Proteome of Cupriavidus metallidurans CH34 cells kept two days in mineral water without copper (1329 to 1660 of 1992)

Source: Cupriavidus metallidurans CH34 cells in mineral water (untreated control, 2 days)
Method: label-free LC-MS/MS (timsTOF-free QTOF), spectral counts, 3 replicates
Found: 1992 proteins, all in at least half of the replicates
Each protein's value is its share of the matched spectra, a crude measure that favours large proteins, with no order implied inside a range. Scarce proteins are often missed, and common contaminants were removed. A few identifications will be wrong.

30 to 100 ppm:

| gene name | protein name |
| --- | --- |
| aapP | Amino-acid transporter subunit ATP-binding component of ABC superfamily |
| alkK | Medium-chain-fatty-acid-CoA ligase (Medium-chain acyl-CoA synthetase) |
| anmK | Anhydro-N-acetylmuramic acid kinase |
| apaG | Protein ApaG |
| arcB | Predicted ornithine cyclodeaminase |
| arnC | Undecaprenyl-phosphate 4-deoxy-4-formamido-L-arabinose transferase ((Ara4FN transferase)(Glycosyl transferase, family 2)) |
| bcsZ | Glucanase |
| bhmT | Homocysteine S-methyltransferase |
| bzdR | Shikimate kinase |
| cbbI1 | Ribose-5-phosphate isomerase A |
| cbbP | Phosphoribulokinase |
| cbbZ1 | Phosphoglycolate phosphatase (PGP) |
| cbbZ2 | Phosphoglycolate phosphatase |
| cbiA | Cobyrinic acid a,c-diamide synthase |
| cca | Multifunctional CCA protein |
| cfa | Cyclopropane-fatty-acyl-phospholipid synthase |
| cheB2 | Protein-glutamate methylesterase/protein-glutamine glutaminase 2 |
| clsB | Cardiolipin synthase B |
| cmk | Cytidylate kinase |
| cnrR | Nickel and cobalt resistance protein CnrR |
| coaX | Type III pantothenate kinase |
| cobO | Cobalamin adenosyltransferase |
| codA | Cytosine deaminase |
| copR1 | CopR regulator from the two components sensor/regulator family involved in Cu(II)/Cu(I) resistance |
| corA | Magnesium transport protein CorA |
| corA1 | Mg2+ and Co2+ transporter, CorA-like protein |
| corC | Magnesium and cobalt efflux protein CorC |
| coxA | Cytochrome c oxidase subunit 1 |
| coxC | Cytochrome aa3 subunit 3 |
| coxI | Carbon monoxide dehydrogenase accessory protein |
| cstA | Starvation-induced protein involved in peptide utilization during carbon starvation |
| cupA | P-type ATPase CupA |
| cupC | Copper chaperone, heavy metal ion binding (Modular protein) |
| cysE | Serine O-acetyltransferase |
| cysP | Sulfate transporter subunit periplasmic-binding component of ABC superfamily |
| dapF | Diaminopimelate epimerase |
| dcd | dCTP deaminase |
| dctB | Histidine kinase |
| dctD | Response regulator of C4-dicarboxylate transportsystem |
| dehH1 | Haloacetate dehalogenase H-1 |
| dut | Deoxyuridine 5'-triphosphate nucleotidohydrolase |
| erpA | Putative iron-sulfur cluster insertion protein ErpA |
| exbD2 | Biopolymer transport protein |
| fadA | Acetyl-CoA C-acyltransferase |
| fdhC | Formate dehydrogenase subunit C |
| folK | 2-amino-4-hydroxy-6-hydroxymethyldihydropteridine pyrophosphokinase |
| frmC | S-formylglutathione hydrolase |
| ggt | Glutathione hydrolase proenzyme |
| glnK | Nitrogen regulatory protein PII-2 |
| glpR | DNA-binding transcriptional repressor |
| gph | Phosphoglycolate phosphatase |
| greA | Transcription elongation factor GreA |
| gspE | Type II secretion system protein E |
| gspF | General secretory pathway component, cryptic |
| gst | Glutathione S-transferase enzyme with thioredoxin-like domain protein |
| gstN | Glutathione s-transferase protein |
| hldC | D-glycero-beta-D-manno-heptose 1-phosphate adenylyltransferase |
| holA | DNA polymerase III subunit delta |
| holB | DNA polymerase III, delta prime subunit |
| hpcD | 5-carboxymethyl-2-hydroxymuconate isomerase |
| hpnN | Putative transporter, exporter RND family |
| hscA | Chaperone protein HscA homolog |
| hslV | ATP-dependent protease subunit HslV |
| htpX | Protease HtpX homolog |
| hypD2 | Hydrogenase maturation factor |
| infA2 | Translation initiation factor IF-1 2 |
| ispD | 2-C-methyl-D-erythritol 4-phosphate cytidylyltransferase |
| kdpE | Two component transcriptional regulator, winged helix family |
| kgtP | Alpha-ketoglutarate transporter |
| ldcA | L,D-carboxypeptidase A |
| livF11 | Leucine/isoleucine/valine transporter subunit, ATP-binding component of ABC superfamily |
| livF8 | Leucine/isoleucine/valine transporter subunit, ATP-binding component of ABC superfamily |
| livG8 | Leucine/isoleucine/valine transporter subunit, ATP-binding component of ABC superfamily |
| livH1 | Leucine/isoleucine/valine transporter subunit, membrane component of ABC superfamily |
| lolE | ABC-type transporter involved in lysophospholipase L1 biosynthesis, permease component |
| lpxC | UDP-3-O-acyl-N-acetylglucosamine deacetylase |
| mdtA | Multidrug efflux system, subunit A |
| metW | Methionine biosynthesis protein MetW |
| minE | Cell division topological specificity factor |
| mmfR | Two component transcriptional regulator, winged helix family (Tn6048) |
| mnmA | tRNA-specific 2-thiouridylase MnmA |
| moaE | MPT synthase subunit 2 |
| moeB | Molybdopterin synthase sulfurylase |
| mopI | Molybdenum-pterin binding domain (Dual function transport/regulation) |
| moxR | ATPase, AAA_3 family MoxR-like ATPase |
| mutS | DNA mismatch repair protein MutS |
| nrdR | Transcriptional repressor NrdR |
| nth | Endonuclease III |
| nuoM | NADH:ubiquinone oxidoreductase, membrane subunit M |
| nuoN | NADH-quinone oxidoreductase subunit N |
| oxc | Thiamine pyrophosphate enzyme-like TPP binding region |
| parE | DNA topoisomerase 4 subunit B |
| pepM | Phosphoenolpyruvate mutase |
| phnF | Putative DNA-binding transcriptional regulator of phosphonate uptake and biodegradation |
| phnW | 2-aminoethylphosphonate--pyruvate transaminase |
| phoR | Phosphate regulon sensor protein PhoR |
| pilB | Type IV pilus assembly protein PilB |
| pilC | Type IV pilus assembly protein PilC |
| pncB | Nicotinate phosphoribosyltransferase |
| poxR | Transcriptional regulator of phenol hydroxylase genes, Fis family |
| pqiB | Paraquat-inducible protein B |
| proP | Proline/glycine betaine transporter: Permease of the major facilitator superfamily (MFS) MFS transporter, MHS family |
| pstC | Phosphate transport system permease protein |
| pth | Peptidyl-tRNA hydrolase |
| purU | Formyltetrahydrofolate deformylase |
| pxpA | 5-oxoprolinase subunit A |
| pykA2 | Pyruvate kinase |
| queA | S-adenosylmethionine:tRNA ribosyltransferase-isomerase |
| queC | 7-cyano-7-deazaguanine synthase |
| radA | DNA repair protein RadA |
| relA | (P)ppGpp synthetase I/GTP pyrophosphokinase |
| Rmet_0065 | DUF969 domain-containing protein |
| Rmet_0066 | DUF979 domain-containing protein |
| Rmet_0068 | Predicted integral membrane protein |
| Rmet_0071 | ABC-type transporter, ATPase component |
| Rmet_0080 | Enoyl-CoA hydratase (ECH) |
| Rmet_0082 | Transcriptional regulator, IclR-family |
| Rmet_0086 | Putative sulfurtransferase (Rhodanese-like protein) |
| Rmet_0099 | Dehydrogenase/reductase oxidoreductase protein |
| Rmet_0109 | 2-hydroxychromene-2-carboxylate isomerase |
| Rmet_0123 | Outer membrane receptor, TonB dependent |
| Rmet_0158 | Aldehyde dehydrogenase |
| Rmet_0167 | 4HBT domain-containing protein |
| Rmet_0185 | Lipoprotein |
| Rmet_0284 | Putative methyltransferase |
| Rmet_0343 | Putative transcriptional regulator |
| Rmet_0358 | NTP_transf_3 domain-containing protein |
| Rmet_0370 | GBBH-like_N domain-containing protein |
| Rmet_0377 | DUF502 domain-containing protein |
| Rmet_0397 | Transcriptional regulator, LysR-family |
| Rmet_0487 | Zinc metalloprotease, peptidase family M48 |
| Rmet_0490 | SnoaL-like domain-containing protein |
| Rmet_0528 | Putative DNA-binding transcriptional regulator (LysR-family) |
| Rmet_0547 | Putative membrane protein |
| Rmet_0587 | Excisionase/Xis, DNA-binding protein |
| Rmet_0596 | Putative transmembrane transcriptional regulator (Anti-sigma factor) |
| Rmet_0638 | Metallophosphoesterase |
| Rmet_0707 | VacJ |
| Rmet_0733 | Deacetylase, histone deacetylase family |
| Rmet_0779 | dTTP/UTP pyrophosphatase |
| Rmet_0787 | DUF3149 domain-containing protein |
| Rmet_0796 | ABC-type transporter, permease component inner membrane subunit |
| Rmet_0797 | Sugar ATP binding abc transporter protein ATPase component: CUT2 family |
| Rmet_0802 | Putative ABC-type transporter glycine betaine/L-proline transporter, ATPase subunit, ATPase component: QAT family |
| Rmet_0833 | Transcriptional regulator (GntR family) |
| Rmet_0881 | 2-oxo-4-hydroxy-4-carboxy-5-ureidoimidazoline decarboxylase |
| Rmet_0894 | Transcriptional regulator, LysR-family |
| Rmet_0904 | Glycosyltransferase, group 1 |
| Rmet_0919 | Lipoprotein |
| Rmet_0942 | Putative ADP-ribose pyrophosphatase |
| Rmet_0984 | VWA domain-containing protein |
| Rmet_0993 | YhdP central domain-containing protein |
| Rmet_0996 | Peptidase S8 and S53, subtilisin, kexin, sedolisin |
| Rmet_1006 | Phospholipase A1 |
| Rmet_1039 | Regulatory protein, RpfE type |
| Rmet_1054 | DUF1330 domain-containing protein |
| Rmet_1109 | STAS/SEC14 domain-containing protein |
| Rmet_1140 | NAD binding site:FAD dependent oxidoreductase |
| Rmet_1158 | RidA family protein |
| Rmet_1179 | Uncharacterized protein |
| Rmet_1203 | Putative nitroreductase |
| Rmet_1205 | Transcriptional regulator, IclR family |
| Rmet_1210 | ABC transporter, inner membrane subunit |
| Rmet_1217 | NUDIX hydrolase |
| Rmet_1306 | 2-hydroxymuconic semialdehyde hydrolase (HMSH)-alpha/beta hydrolase superfamily (Belongs to CMGI-2) |
| Rmet_1307 | Membrane protein involved in aromatic hydrocarbon degradation (TbuX/FadL-like)(Belongs to CMGI-2) |
| Rmet_1452 | Putative phosphoenolpyruvate synthase regulatory protein |
| Rmet_1570 | DUF1993 domain-containing protein |
| Rmet_1575 | Putative transporter fused subunits of ABC superfamily: ATP-binding components |
| Rmet_1582 | 4HBT domain-containing protein |
| Rmet_1683 | Putative transporter subunit: membrane component of ABC superfamily |
| Rmet_1831 | DUF4936 family protein |
| Rmet_1844 | Macro domain-containing protein |
| Rmet_1938 | DUF3830 family protein |
| Rmet_2068 | YNCE-like beta-propeller domain-containing protein |
| Rmet_2113 | Metal-dependent hydrolase |
| Rmet_2126 | Transcriptional regulator, LysR-family |
| Rmet_2255 | Cellulose biosynthesis protein, putative |
| Rmet_2340 | Nucleotidyltransferase |
| Rmet_2342 | Putative AAA ATPase, central region |
| Rmet_2343 | PINc domain-containing protein |
| Rmet_2363 | Integrase |
| Rmet_2447 | Na+/H+ antiporter NhaD or related arsenite permease transmembrane protein |
| Rmet_2497 | Spermidine synthase-like protein |
| Rmet_2547 | 2OG-FeII_Oxy_3 domain-containing protein |
| Rmet_2593 | Glycosyltransferase (Family 28) |
| Rmet_2652 | Transcriptional regulator, IclR-family |
| Rmet_2656 | Phage holin family protein |
| Rmet_2669 | Uncharacterized protein |
| Rmet_2692 | Alpha-methylacyl-CoA racemase |
| Rmet_2706 | DUF1439 domain-containing protein |
| Rmet_2729 | Glycosyl transferase, family 2 |
| Rmet_2743 | UPF0301 protein Rmet_2743 |
| Rmet_2766 | DUF3305 domain-containing protein |
| Rmet_2771 | Translocation and assembly module TamB C-terminal domain-containing protein |
| Rmet_2792 | EVE domain-containing protein |
| Rmet_2800 | Putative inner membrane protein |
| Rmet_2801 | Peptidase M48, Ste24p zinc metalloprotease with chaperone function |
| Rmet_2832 | Uncharacterized protein |
| Rmet_2978 | Flavin reductase-like, FMN-binding protein |
| Rmet_3040 | Thiamine biosynthesis protein ThiF |
| Rmet_3042 | WYL domain-containing protein |
| Rmet_3070 | Outer membrane lipoprotein |
| Rmet_3147 | Lipoprotein |
| Rmet_3160 | DUF2891 domain-containing protein |
| Rmet_3196 | DUF4401 domain-containing protein |
| Rmet_3283 | ResB-like cytochrome c maturation protein |
| Rmet_3342 | DUF488 domain-containing protein |
| Rmet_3351 | NYN domain-containing protein |
| Rmet_3357 | DNA-binding protein |
| Rmet_3442 | Acetylornithine deacetylase/succinyl-diaminopimelate desuccinylase related protein |
| Rmet_3468 | RF_PROK_I domain-containing protein |
| Rmet_3470 | Enoyl-CoA hydratase/isomerase |
| Rmet_3486 | Sodium/hydrogen exchanger family protein |
| Rmet_3487 | Tetratricopeptide repeat protein |
| Rmet_3542 | Maltoporin |
| Rmet_3585 | Putative two-component response regulator |
| Rmet_3607 | tRNA_anti-like |
| Rmet_3629 | Transcriptional regulator, GntR family |
| Rmet_3639 | Transcriptional regulator, IclR family |
| Rmet_3707 | Transcriptional regulator, LysR family |
| Rmet_3783 | Putative transcriptional regulator, TetR family |
| Rmet_3884 | Putative transcriptional regulator |
| Rmet_3925 | Multidrug efflux system protein |
| Rmet_3947 | DUF2950 domain-containing protein |
| Rmet_3969 | Histidine kinase |
| Rmet_3970 | Putative chemotaxis signal transduction protein (CheW) |
| Rmet_3975 | Branched-chain amino acid ABC transporter substrate-binding protein |
| Rmet_3982 | Putative short-chain dehydrogenase/reductase |
| Rmet_3989 | BLUF domain-containing protein |
| Rmet_4002 | Probable two-component response regulator with EAL domain, transcription regulator protein |
| Rmet_4030 | VOC domain-containing protein |
| Rmet_4162 | Response regulator, OmpR-family |
| Rmet_4163 | LysM domain-containing protein |
| Rmet_4165 | Lipoprotein vacJ |
| Rmet_4347 | Alkylhydroperoxidase AhpD core |
| Rmet_4352 | NTP_transf_9 domain-containing protein |
| Rmet_4394 | Transcriptional regulator, IclR family |
| Rmet_4400 | Uncharacterized protein |
| Rmet_4512 | Protein CyaE |
| Rmet_4524 | Negative transcriptional regulator |
| Rmet_4547 | Outer membrane porin signal peptide protein |
| Rmet_4586 | DUF3108 domain-containing protein |
| Rmet_4636 | Putative cytochrome c |
| Rmet_4638 | Putative Glycosyl hydrolase, BNR repeat protein |
| Rmet_4738 | Putative mannose-6-phosphate isomerase (With a Cupin 2, conserved barrel) |
| Rmet_4740 | GCN5-related N-acetyltransferase |
| Rmet_4753 | Uncharacterized protein |
| Rmet_4775 | Putative ABC transporter substrate binding protein |
| Rmet_4787 | Putative amidase |
| Rmet_4835 | Peptidoglycan glycosyltransferase |
| Rmet_4840 | Putative ABC transporter, periplasmic binding component involved in Fe3+ transport |
| Rmet_4847 | Putative transporter, YidE/YbjL duplication |
| Rmet_4860 | Acyl-homoserine lactone acylase |
| Rmet_4862 | ABM domain-containing protein |
| Rmet_4869 | Transcriptional regulator, LysR family |
| Rmet_4872 | BON domain-containing protein |
| Rmet_4925 | 4-hydroxyphenylpyruvate dioxygenase, oxidoreductase protein |
| Rmet_5044 | Mechanosensitive ion channel family protein (MscS-type) |
| Rmet_5062 | Hydroxyquinol 1,2-dioxygenase |
| Rmet_5068 | Putative acetyltransferase, GNAT family |
| Rmet_5070 | O-methyltransferase, family 2 |
| Rmet_5086 | FAD dependent oxidoreductase |
| Rmet_5104 | Nicotinamide-nucleotide adenylyltransferase |
| Rmet_5200 | Putative glyoxalase/bleomycin resistance protein/dihydroxybiphenyl dioxygenase |
| Rmet_5219 | Ysc84 domain-containing protein |
| Rmet_5225 | DUF1254 domain-containing protein |
| Rmet_5226 | DUF1254 domain-containing protein |
| Rmet_5360 | Putative transcriptional regulator, LysR family |
| Rmet_5433 | Short-chain alcohol dehydrogenase/3-hydroxy-2-methylbutyryl-CoA dehydrogenase |
| Rmet_5488 | ATP-dependent endonuclease |
| Rmet_5571 | Transcriptional regulator, LysR family |
| Rmet_5593 | Transcriptional regulator, TetR family |
| Rmet_5620 | Uncharacterized protein |
| Rmet_5752 | Uncharacterized protein |
| Rmet_5776 | Uncharacterized protein |
| Rmet_5798 | Two component transcriptional regulator, winged helix family |
| Rmet_5809 | Ribonuclease BN, putative |
| Rmet_5883 | Putative oxidoreductase |
| Rmet_5884 | GCN5-related N-acetyltransferase |
| Rmet_5928 | Putative membrane carboxypeptidase (Penicillin-binding) transmembrane protein |
| Rmet_5936 | Putative monooxygenase with luciferase-like ATPase activity |
| Rmet_5938 | Rhodanese domain-containing protein |
| Rmet_6035 | Nucleotidyl transferase AbiEii/AbiGii toxin family protein |
| Rmet_6055 | Uncharacterized protein |
| Rmet_6066 | Abasic site processing protein |
| Rmet_6080 | Uncharacterized protein |
| Rmet_6081 | Uncharacterized protein |
| Rmet_6271 | HEPN_AbiU2 domain-containing protein |
| Rmet_6326 | SIR2_2 domain-containing protein |
| rnhA | Ribonuclease H |
| rnk | Regulator of nucleoside diphosphate kinase |
| rpmD | Large ribosomal subunit protein uL30 |
| rpoE | RNA polymerase sigma factor |
| rpoR | RNA polymerase sigma R factor (ECF) |
| rsmA | Ribosomal RNA small subunit methyltransferase A |
| rsuA | Pseudouridine synthase |
| ruvA | Holliday junction branch migration complex subunit RuvA |
| sdhD | Succinate dehydrogenase hydrophobic membrane anchor subunit |
| secE | Protein translocase subunit SecE |
| silB | SilB,Silver efflux protein, MFP component of the three components proton antiporter metal efflux system |
| sirA | Sulfurtransferase, predicted redox protein, regulator of disulfide-bond formation |
| sixA | Phosphohistidine phosphatase |
| smpB | SsrA-binding protein |
| spoT | Bifunctional (P)ppGpp synthetase II and guanosine-3',5'-bis pyrophosphate 3'-pyrophosphohydrolase |
| tag | 3-methyl-adenine DNA glycosylase I, constitutive |
| tauA | Taurine ABC-type transporter, periplasmic component |
| tauB | Taurine transporter subunit ATP-binding component of ABC superfamily |
| tgt | Queuine tRNA-ribosyltransferase |
| thiD | Bifunctional hydroxy-methylpyrimidine kinase and hydroxy-phosphomethylpyrimidine kinase |
| thiL | Thiamine-monophosphate kinase |
| tniA | Transposase (Tn6048) |
| tnpA | Mutator family transposase |
| tolQ | Tol-Pal system protein TolQ |
| tolR | Membrane spanning protein in TolA-TolQ-TolR complex |
| trpG | Bifunctional protein |
| uspA11 | UspA, universal stress protein (Tn6050) |
| virD2 | Relaxase type IV secretory pathway VirD2(Protein belongs to CMGI-2) |
| ybdG | MscS-like transporter with mechanosensitive ion channel |
| ybeY | Endoribonuclease YbeY |
| ycbL | Putative metal-binding hydrolase |
| yceG | Endolytic murein transglycosylase |
| yciA | Putative thioesterase Protein |
| ydhD | Glutaredoxin |
| yedY | Protein-methionine-sulfoxide reductase catalytic subunit MsrP |
| yejB | ABC superfamily transporter subunit (Permease component) |
| yejE | Permease component of ABC superfamily transporter |
| yfjG | Ribosome association toxin RatA |
| yggV | dITP/XTP pyrophosphatase |
| yqjG | S-transferase |
| yraO | Phosphoheptose isomerase |
| yrbE | Toluene transporter subunit: membrane component of ABC superfamily |